== purC, Phosphoribosylaminoimidazole-succinocarboxamide synthase in Pseudomonas aeruginosa ==

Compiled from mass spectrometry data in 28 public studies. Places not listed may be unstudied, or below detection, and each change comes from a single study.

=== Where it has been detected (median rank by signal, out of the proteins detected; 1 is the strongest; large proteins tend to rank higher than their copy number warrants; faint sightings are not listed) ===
- intracellular in epithelial cells (Pseudomonas aeruginosa with Homo sapiens) — no. 320 of 4200 (1 study)
- cultured cells (Pseudomonas aeruginosa with Pseudomonas phage phiKZ) — no. 280 of 3000 (2 studies, 240 to 320)
- cultured cells — no. 310 of 2500 (22 studies, middle half 260 to 370)
- cultured cells (Pseudomonas aeruginosa with Pseudomonas phage WCHPA-P1) — no. 390 of 3400 (1 study)

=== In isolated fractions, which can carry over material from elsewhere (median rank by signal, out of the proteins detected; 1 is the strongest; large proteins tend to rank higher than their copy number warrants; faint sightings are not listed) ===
- cultured cells, soluble fraction — no. 160 of 2200 (1 study)
- cultured cells, membranes — no. 280 of 3600 (1 study)
- cultured cells, cell surface — no. 190 of 930 (1 study)

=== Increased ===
- SsoPox W263I lactonase vs inactive SsoPox 5A8 [Pseudomonas aeruginosa PA14 cultures]: 3.8× (n=4)
- SsoPox W263I plus GcL lactonases vs inactive SsoPox 5A8 [Pseudomonas aeruginosa PA14 cultures]: 3.8× (n=4)